BFP reporter-positive versus reporter-negative cells sorted from mouse gastruloids (rows 1–134 of 1072)

Mouse gastruloids from a triple-reporter embryonic stem cell line were dissociated and sorted by flow cytometry. This comparison sets the BFP-positive population against cells negative for all reporters. The other two reporters mark Brachyury (mesoderm) and Sox17 (endoderm); the gene driving BFP is not specified in the study description.

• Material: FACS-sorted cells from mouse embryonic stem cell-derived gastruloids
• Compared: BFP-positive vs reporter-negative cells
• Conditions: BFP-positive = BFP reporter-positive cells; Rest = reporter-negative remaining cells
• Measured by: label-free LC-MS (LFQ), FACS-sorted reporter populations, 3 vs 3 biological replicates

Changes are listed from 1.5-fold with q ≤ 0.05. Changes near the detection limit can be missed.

Of 4335 proteins compared, 587 were higher and 485 lower in “BFP-positive” than in “Rest”.

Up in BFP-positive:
{"Gene": "Mvp", "Protein": "Major vault protein", "Fold change": "64-fold", "Replicates agreeing": "3/3"}
{"Gene": "Tdh", "Protein": "L-threonine 3-dehydrogenase, mitochondrial", "Fold change": "39-fold", "Replicates agreeing": "3/3"}
{"Gene": "Dnmt3l", "Protein": "DNA (cytosine-5)-methyltransferase 3-like", "Fold change": "36-fold", "Replicates agreeing": "3/3"}
{"Gene": "Pfkp", "Protein": "ATP-dependent 6-phosphofructokinase, platelet type", "Fold change": "33-fold", "Replicates agreeing": "3/3"}
{"Gene": "Rbmxl2", "Protein": "", "Fold change": "31-fold", "Replicates agreeing": "3/3"}
{"Gene": "Hspb1", "Protein": "Heat shock protein beta-1", "Fold change": "30-fold", "Replicates agreeing": "3/3"}
{"Gene": "Tuba3a", "Protein": "Tubulin alpha-3 chain", "Fold change": "21-fold", "Replicates agreeing": "3/3"}
{"Gene": "Utf1", "Protein": "Undifferentiated embryonic cell transcription factor 1", "Fold change": "15-fold", "Replicates agreeing": "3/3"}
{"Gene": "Enpp3", "Protein": "Ectonucleotide pyrophosphatase/phosphodiesterase family member 3", "Fold change": "15-fold", "Replicates agreeing": "3/3"}
{"Gene": "Wdtc1", "Protein": "WD and tetratricopeptide repeats protein 1", "Fold change": "14-fold", "Replicates agreeing": "3/3"}
{"Gene": "Mov10", "Protein": "Putative helicase MOV-10", "Fold change": "14-fold", "Replicates agreeing": "3/3"}
{"Gene": "Jarid2", "Protein": "Protein Jumonji", "Fold change": "12-fold", "Replicates agreeing": "3/3"}
{"Gene": "Nfatc2ip", "Protein": "NFATC2-interacting protein", "Fold change": "12-fold", "Replicates agreeing": "3/3"}
{"Gene": "Nqo1", "Protein": "NAD(P)H dehydrogenase [quinone] 1", "Fold change": "12-fold", "Replicates agreeing": "3/3"}
{"Gene": "Skt", "Protein": "Sickle tail protein", "Fold change": "10-fold", "Replicates agreeing": "3/3"}
{"Gene": "Alg13", "Protein": "UDP-N-acetylglucosamine transferase subunit ALG13", "Fold change": "8.9-fold", "Replicates agreeing": "3/3"}
{"Gene": "Kif13b", "Protein": "Kinesin-like protein", "Fold change": "8.7-fold", "Replicates agreeing": "3/3"}
{"Gene": "Lima1", "Protein": "LIM domain and actin-binding protein 1", "Fold change": "8.5-fold", "Replicates agreeing": "3/3"}
{"Gene": "Pou5f1", "Protein": "POU domain, class 5, transcription factor 1", "Fold change": "8.2-fold", "Replicates agreeing": "3/3"}
{"Gene": "Zfp640", "Protein": "", "Fold change": "7.9-fold", "Replicates agreeing": "3/3"}
{"Gene": "Abcc4", "Protein": "ATP-binding cassette sub-family C member 4", "Fold change": "7.1-fold", "Replicates agreeing": "3/3"}
{"Gene": "Tasor", "Protein": "Protein TASOR", "Fold change": "6.5-fold", "Replicates agreeing": "3/3"}
{"Gene": "Zfp57", "Protein": "Zinc finger protein 57", "Fold change": "6.4-fold", "Replicates agreeing": "3/3"}
{"Gene": "Gstm1", "Protein": "Glutathione S-transferase Mu 1", "Fold change": "6.1-fold", "Replicates agreeing": "3/3"}
{"Gene": "Usp26", "Protein": "Ubiquitin carboxyl-terminal hydrolase 26", "Fold change": "5.8-fold", "Replicates agreeing": "3/3"}
{"Gene": "Ptgr1", "Protein": "Prostaglandin reductase 1", "Fold change": "5.8-fold", "Replicates agreeing": "3/3"}
{"Gene": "Pdk1", "Protein": "[Pyruvate dehydrogenase (acetyl-transferring)] kinase isozyme 1, mitochondrial", "Fold change": "5.8-fold", "Replicates agreeing": "3/3"}
{"Gene": "Resf1", "Protein": "Retroelement silencing factor 1", "Fold change": "5.8-fold", "Replicates agreeing": "3/3"}
{"Gene": "Aldh1l1", "Protein": "Cytosolic 10-formyltetrahydrofolate dehydrogenase", "Fold change": "5.6-fold", "Replicates agreeing": "3/3"}
{"Gene": "Llgl2", "Protein": "LLGL scribble cell polarity complex component 2", "Fold change": "5.4-fold", "Replicates agreeing": "3/3"}
{"Gene": "Cth", "Protein": "Cystathionine gamma-lyase", "Fold change": "5.2-fold", "Replicates agreeing": "3/3"}
{"Gene": "Gpx4", "Protein": "Phospholipid hydroperoxide glutathione peroxidase GPX4", "Fold change": "5.1-fold", "Replicates agreeing": "3/3"}
{"Gene": "Tst", "Protein": "Thiosulfate sulfurtransferase", "Fold change": "5.1-fold", "Replicates agreeing": "3/3"}

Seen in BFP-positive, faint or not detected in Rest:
{"Symbol": "Cisd3", "Protein name": "CDGSH iron-sulfur domain-containing protein 3, mitochondrial", "Replicates detected": "3/3"}
{"Symbol": "Septin1", "Protein name": "Septin-1", "Replicates detected": "3/3"}
{"Symbol": "Dppa5a", "Protein name": "Developmental pluripotency-associated protein 5A", "Replicates detected": "3/3"}
{"Symbol": "Ifitm3", "Protein name": "Interferon-induced transmembrane protein 3", "Replicates detected": "3/3"}
{"Symbol": "Ranbp17", "Protein name": "Ran-binding protein 17", "Replicates detected": "3/3"}
{"Symbol": "Tanc1", "Protein name": "Protein TANC1", "Replicates detected": "3/3"}
{"Symbol": "Jade1", "Protein name": "Protein Jade-1", "Replicates detected": "3/3"}
{"Symbol": "Impa2", "Protein name": "Inositol monophosphatase 2", "Replicates detected": "3/3"}
{"Symbol": "Ttc39b", "Protein name": "Tetratricopeptide repeat protein 39B", "Replicates detected": "3/3"}
{"Symbol": "Atox1", "Protein name": "Copper transport protein ATOX1", "Replicates detected": "3/3"}
{"Symbol": "Cobl", "Protein name": "Protein cordon-bleu", "Replicates detected": "3/3"}
{"Symbol": "Plp2", "Protein name": "Proteolipid protein 2", "Replicates detected": "3/3"}
{"Symbol": "Ostf1", "Protein name": "Osteoclast-stimulating factor 1", "Replicates detected": "3/3"}
{"Symbol": "Gcna", "Protein name": "Germ cell nuclear acidic protein", "Replicates detected": "3/3"}
{"Symbol": "Cdh1", "Protein name": "Cadherin-1", "Replicates detected": "3/3"}
{"Symbol": "Capn1", "Protein name": "Calpain-1 catalytic subunit", "Replicates detected": "3/3"}
{"Symbol": "Dppa4", "Protein name": "Developmental pluripotency-associated protein 4", "Replicates detected": "3/3"}
{"Symbol": "Dppa3", "Protein name": "Developmental pluripotency-associated protein 3", "Replicates detected": "3/3"}
{"Symbol": "Dppa2", "Protein name": "Developmental pluripotency-associated protein 2", "Replicates detected": "3/3"}
{"Symbol": "Slc7a3", "Protein name": "Cationic amino acid transporter 3", "Replicates detected": "3/3"}
{"Symbol": "Dmrt1", "Protein name": "Doublesex- and mab-3-related transcription factor 1", "Replicates detected": "3/3"}
{"Symbol": "Hsd17b14", "Protein name": "L-fucose dehydrogenase", "Replicates detected": "3/3"}
{"Symbol": "Ahnak", "Protein name": "AHNAK nucleoprotein", "Replicates detected": "3/3"}
{"Symbol": "Pyst3", "Protein name": "Dual specificity protein phosphatase", "Replicates detected": "3/3"}
{"Symbol": "Aurkc", "Protein name": "Aurora kinase C", "Replicates detected": "3/3"}
{"Symbol": "Znrd2", "Protein name": "Protein ZNRD2", "Replicates detected": "3/3"}
{"Symbol": "Aim2", "Protein name": "Interferon-inducible protein AIM2", "Replicates detected": "3/3"}
{"Symbol": "Cd9", "Protein name": "CD9 antigen", "Replicates detected": "3/3"}
{"Symbol": "Swi5", "Protein name": "DNA repair protein SWI5 homolog", "Replicates detected": "3/3"}
{"Symbol": "Chchd10", "Protein name": "CHCH domain-containing protein", "Replicates detected": "3/3"}
{"Symbol": "Pycard", "Protein name": "Apoptosis-associated speck-like protein containing a CARD", "Replicates detected": "3/3"}
{"Symbol": "Cep192", "Protein name": "Centrosomal protein 192", "Replicates detected": "3/3"}
{"Symbol": "L3mbtl2", "Protein name": "Lethal(3)malignant brain tumor-like protein 2", "Replicates detected": "3/3"}
{"Symbol": "Kit", "Protein name": "Mast/stem cell growth factor receptor Kit", "Replicates detected": "3/3"}

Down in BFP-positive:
{"Gene": "Nes", "Name": "Nestin", "Fold change": "26-fold", "Replicates agreeing": "2/2"}
{"Gene": "Dbn1", "Name": "Drebrin", "Fold change": "19-fold", "Replicates agreeing": "3/3"}
{"Gene": "Ncam1", "Name": "Neural cell adhesion molecule 1", "Fold change": "16-fold", "Replicates agreeing": "3/3"}
{"Gene": "Greb1l", "Name": "GREB1-like protein", "Fold change": "14-fold", "Replicates agreeing": "2/2"}
{"Gene": "Dpysl5", "Name": "Dihydropyrimidinase-related protein 5", "Fold change": "14-fold", "Replicates agreeing": "3/3"}
{"Gene": "Flnc", "Name": "Filamin-C", "Fold change": "13-fold", "Replicates agreeing": "3/3"}
{"Gene": "Crabp1", "Name": "Cellular retinoic acid-binding protein 1", "Fold change": "10-fold", "Replicates agreeing": "3/3"}
{"Gene": "Cdx2", "Name": "Homeobox protein CDX-2", "Fold change": "9.8-fold", "Replicates agreeing": "3/3"}
{"Gene": "Pxdn", "Name": "Peroxidasin homolog", "Fold change": "7.4-fold", "Replicates agreeing": "3/3"}
{"Gene": "Hmga2", "Name": "High mobility group protein HMGI-C", "Fold change": "6.9-fold", "Replicates agreeing": "3/3"}
{"Gene": "Crabp2", "Name": "Cellular retinoic acid-binding protein 2", "Fold change": "5.7-fold", "Replicates agreeing": "3/3"}
{"Gene": "Dpysl2", "Name": "Dihydropyrimidinase-related protein 2", "Fold change": "5.4-fold", "Replicates agreeing": "3/3"}
{"Gene": "Ca3", "Name": "Carbonic anhydrase 3", "Fold change": "4.7-fold", "Replicates agreeing": "3/3"}
{"Gene": "Msi1", "Name": "RNA-binding protein Musashi homolog 1", "Fold change": "4.1-fold", "Replicates agreeing": "3/3"}
{"Gene": "Cbx2", "Name": "Chromobox protein homolog 2", "Fold change": "4.1-fold", "Replicates agreeing": "3/3"}
{"Gene": "Slc1a4", "Name": "Neutral amino acid transporter A", "Fold change": "4.1-fold", "Replicates agreeing": "2/2"}
{"Gene": "Hip1", "Name": "Huntingtin-interacting protein 1", "Fold change": "4-fold", "Replicates agreeing": "3/3"}
{"Gene": "Top2b", "Name": "DNA topoisomerase 2-beta", "Fold change": "4-fold", "Replicates agreeing": "3/3"}
{"Gene": "Gap43", "Name": "Neuromodulin", "Fold change": "3.8-fold", "Replicates agreeing": "3/3"}
{"Gene": "Arid3a", "Name": "AT-rich interactive domain-containing protein 3A", "Fold change": "3.8-fold", "Replicates agreeing": "3/3"}
{"Gene": "Slc2a1", "Name": "Solute carrier family 2, facilitated glucose transporter member 1", "Fold change": "3.7-fold", "Replicates agreeing": "3/3"}
{"Gene": "Nsd2", "Name": "Histone-lysine N-methyltransferase NSD2", "Fold change": "3.7-fold", "Replicates agreeing": "3/3"}
{"Gene": "Prkra", "Name": "Interferon-inducible double-stranded RNA-dependent protein kinase activator A", "Fold change": "3.7-fold", "Replicates agreeing": "3/3"}
{"Gene": "Fabp5", "Name": "Fatty acid-binding protein 5", "Fold change": "3.6-fold", "Replicates agreeing": "3/3"}
{"Gene": "Lin28b", "Name": "Protein lin-28 homolog B", "Fold change": "3.6-fold", "Replicates agreeing": "3/3"}
{"Gene": "Golm1", "Name": "Golgi membrane protein 1", "Fold change": "3.6-fold", "Replicates agreeing": "3/3"}
{"Gene": "Ssbp3", "Name": "Single-stranded DNA-binding protein 3", "Fold change": "3.5-fold", "Replicates agreeing": "3/3"}
{"Gene": "Sh3bgrl", "Name": "Adapter Sh3bgrl", "Fold change": "3.4-fold", "Replicates agreeing": "3/3"}
{"Gene": "Prom1", "Name": "Prominin-1", "Fold change": "3.4-fold", "Replicates agreeing": "2/2"}
{"Gene": "Marcks", "Name": "Myristoylated alanine-rich C-kinase substrate", "Fold change": "3.3-fold", "Replicates agreeing": "3/3"}
{"Gene": "Crmp1", "Name": "Dihydropyrimidinase-related protein 1", "Fold change": "3.3-fold", "Replicates agreeing": "3/3"}
{"Gene": "Hpcal1", "Name": "Hippocalcin-like protein 1", "Fold change": "3.2-fold", "Replicates agreeing": "3/3"}
{"Gene": "Vezf1", "Name": "Vascular endothelial zinc finger 1", "Fold change": "3.2-fold", "Replicates agreeing": "3/3"}

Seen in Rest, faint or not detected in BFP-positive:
{"Gene name": "Dpysl4", "Name": "Dihydropyrimidinase-related protein 4", "Replicates detected": "3/3"}
{"Gene name": "Terf2ip", "Name": "Telomeric repeat-binding factor 2-interacting protein 1", "Replicates detected": "3/3"}
{"Gene name": "Ndn", "Name": "Necdin", "Replicates detected": "3/3"}
{"Gene name": "Ptprz1", "Name": "Receptor-type tyrosine-protein phosphatase zeta", "Replicates detected": "3/3"}
{"Gene name": "Wls", "Name": "Protein wntless homolog", "Replicates detected": "3/3"}
{"Gene name": "Sox3", "Name": "Transcription factor SOX-3", "Replicates detected": "3/3"}
{"Gene name": "Capn2", "Name": "Calpain-2 catalytic subunit", "Replicates detected": "3/3"}
{"Gene name": "Sdhd", "Name": "Succinate dehydrogenase [ubiquinone] cytochrome b small subunit, mitochondrial", "Replicates detected": "3/3"}
{"Gene name": "Dynlt1", "Name": "Dynein light chain Tctex-type 1", "Replicates detected": "3/3"}
{"Gene name": "Scamp1", "Name": "Secretory carrier-associated membrane protein 1", "Replicates detected": "3/3"}
{"Gene name": "Znf706", "Name": "Zinc finger protein 706", "Replicates detected": "3/3"}
{"Gene name": "Fzd2", "Name": "Frizzled-2", "Replicates detected": "3/3"}
{"Gene name": "Sh3pxd2b", "Name": "SH3 and PX domain-containing protein 2B", "Replicates detected": "3/3"}
{"Gene name": "Rfx3", "Name": "Transcription factor RFX3", "Replicates detected": "3/3"}
{"Gene name": "Znf22", "Name": "Zinc finger protein 22", "Replicates detected": "3/3"}
{"Gene name": "Stk39", "Name": "STE20/SPS1-related proline-alanine-rich protein kinase", "Replicates detected": "3/3"}
{"Gene name": "Gdpd1", "Name": "Lysophospholipase D GDPD1", "Replicates detected": "3/3"}
{"Gene name": "Rai1", "Name": "Retinoic acid-induced protein 1", "Replicates detected": "3/3"}
{"Gene name": "Dpm3", "Name": "Dolichol-phosphate mannosyltransferase subunit 3", "Replicates detected": "3/3"}
{"Gene name": "Kat8", "Name": "Histone acetyltransferase KAT8", "Replicates detected": "3/3"}
{"Gene name": "Hoxb1", "Name": "Homeobox protein Hox-B1", "Replicates detected": "3/3"}
{"Gene name": "Hsdl1", "Name": "Inactive hydroxysteroid dehydrogenase-like protein 1", "Replicates detected": "3/3"}
{"Gene name": "Trp53i11", "Name": "Tumor protein p53-inducible protein 11", "Replicates detected": "3/3"}
{"Gene name": "Slc25a24", "Name": "Mitochondrial adenyl nucleotide antiporter SLC25A24", "Replicates detected": "3/3"}
{"Gene name": "Mecp2", "Name": "Methyl-CpG-binding protein 2", "Replicates detected": "3/3"}
{"Gene name": "Chd3", "Name": "Chromodomain helicase DNA binding protein 3", "Replicates detected": "3/3"}
{"Gene name": "Gys1", "Name": "Glycogen [starch] synthase, muscle", "Replicates detected": "3/3"}
{"Gene name": "Pbx1", "Name": "Pre-B-cell leukemia transcription factor 1", "Replicates detected": "3/3"}
{"Gene name": "Tacc2", "Name": "Transforming acidic coiled-coil-containing protein 2", "Replicates detected": "3/3"}
{"Gene name": "Sec14l2", "Name": "SEC14-like protein 2", "Replicates detected": "3/3"}
{"Gene name": "Ift27", "Name": "Intraflagellar transport protein 27 homolog", "Replicates detected": "3/3"}
{"Gene name": "Naglu", "Name": "Alpha-N-acetylglucosaminidase", "Replicates detected": "3/3"}
{"Gene name": "Rassf2", "Name": "Ras association domain-containing protein 2", "Replicates detected": "3/3"}
{"Gene name": "Ikbkb", "Name": "Inhibitor of nuclear factor kappa-B kinase subunit beta", "Replicates detected": "3/3"}

BFP-positive cells are enriched for proteins of pluripotent and germline-like cells, including Pou5f1, Utf1, Dnmt3l, Zfp57, Usp26 and Rbmxl2, and Dppa5a was detected only in them. Reporter-negative cells instead carry neural proteins such as nestin, Ncam1, Gap43 and drebrin, and Sox3 was detected only there.